**PFP-ALPHA1 (Pyrophosphate--fructose 6-phosphate 1-phosphotransferase subunit alpha 1) in Arabidopsis thaliana**

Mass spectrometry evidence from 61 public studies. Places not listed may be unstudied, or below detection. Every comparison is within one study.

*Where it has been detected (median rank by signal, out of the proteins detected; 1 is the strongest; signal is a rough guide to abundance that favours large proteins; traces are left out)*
- root [no. 320 of 4800 (7 studies, 180 to 650)]
- shoot [no. 560 of 4400 (5 studies, 520 to 1200)]
- leaf epidermis [no. 680 of 3700 (1 study)]
- leaf epidermis (Arabidopsis thaliana with Fusarium graminearum) [no. 680 of 3600 (1 study)]
- seedling [no. 910 of 3900 (18 studies, middle half 690 to 1300)]
- whole plant [no. 1100 of 4600 (5 studies, 240 to 3200)]
- rosette [no. 970 of 3100 (4 studies, 310 to 1300)]
- embryo [no. 820 of 1900 (1 study)]
- leaf [no. 1000 of 2800 (11 studies, middle half 770 to 1300)]
- seedling (Arabidopsis thaliana with Actinacidiphila cocklensis) [no. 980 of 2400 (1 study)]
- seedling (Arabidopsis thaliana with Actinacidiphila bryophytorum) [no. 1000 of 2400 (1 study)]
- cultured cells [no. 1200 of 3500 (3 studies, 620 to 1600)]
- cell suspension culture [no. 1400 of 4800 (1 study)]
- seed [no. 2300 of 4600 (2 studies, 950 to 3600)]
- mature pollen [no. 2100 of 3700 (1 study)]

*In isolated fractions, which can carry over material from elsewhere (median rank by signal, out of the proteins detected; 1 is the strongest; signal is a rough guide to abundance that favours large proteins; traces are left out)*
- hypocotyl, cytosol [no. 160 of 2900 (1 study)]
- cotyledon, soluble fraction [no. 220 of 1800 (1 study)]
- inflorescence, nuclei-enriched extract [no. 460 of 3200 (1 study)]
- leaf, ammonium sulfate fraction [no. 360 of 1300 (1 study)]
- cell suspension culture, soluble fraction [no. 1500 of 6000 (1 study)]

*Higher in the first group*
- roots of 14-day-old Arabidopsis thaliana seedlings grown on MS Gelzan plates | proUBQ10::sfGFP-MfnG (OMY-producing) vs wild type | 1.7-fold (n=3)
- seeds of Arabidopsis thaliana accession Col-0 | imbibed (48 h) vs after-ripened seeds, monosomal fraction | 8.1-fold (n=3)
- seeds of Arabidopsis thaliana accession Col-0 | imbibed (48 h) vs freshly harvested seeds, polysomal fraction | 10-fold (n=3)
- whole seedlings of Arabidopsis thaliana Col-0 grown 3 days in the dark | 72 h white light vs 0 h (etiolated) | 1.9-fold (n=3)
- whole seedlings of Arabidopsis thaliana Col-0 grown 3 days in the dark | 96 h white light vs 0 h (etiolated) | 2.3-fold (n=3)
- shoots of 14-day-old Arabidopsis thaliana seedlings grown on MS Gelzan plates | proUBQ10::sfGFP-MfnG (OMY-producing) vs wild type | 1.9-fold (n=3)

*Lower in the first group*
- seeds of Arabidopsis thaliana accession Cvi-0 vs seeds of Arabidopsis thaliana accession Col-0 | Cvi-0 vs Col-0, imbibed seeds, monosomal fraction | 5-fold (n=3)
- seeds of Arabidopsis thaliana accession Cvi-0 vs seeds of Arabidopsis thaliana accession Col-0 | Cvi-0 vs Col-0, imbibed seeds, polysomal fraction | 4.5-fold (n=3)

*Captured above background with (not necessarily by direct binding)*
- anti-GFP pull-downs from three-week-old Arabidopsis thaliana plants | SWP73B-YFP pull-down vs YFP-only control | 2.8-fold (n=6)

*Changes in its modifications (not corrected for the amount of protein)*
- K118 ubiquitination (K-ε-GG) (Q9SYP2): 10-day-old Arabidopsis thaliana seedlings | dexamethasone (10 µM, 6 h, VND7 induction) vs mock, in VND7-VP16-GR line | 1.6-fold lower (n=4)